Chlorocebus sabaeus COX7A2 Cytochrome c oxidase subunit 7A2

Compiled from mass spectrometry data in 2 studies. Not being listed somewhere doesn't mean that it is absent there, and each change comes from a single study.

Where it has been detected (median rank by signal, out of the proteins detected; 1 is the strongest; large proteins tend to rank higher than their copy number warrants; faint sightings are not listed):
COS-7 cells: rank 470 of 7900 (1 study)
Vero E6 cells: rank 2400 of 6100 (1 study)
Vero E6 cells (Chlorocebus sabaeus with Severe acute respiratory syndrome coronavirus 2): rank 2600 of 6100 (1 study)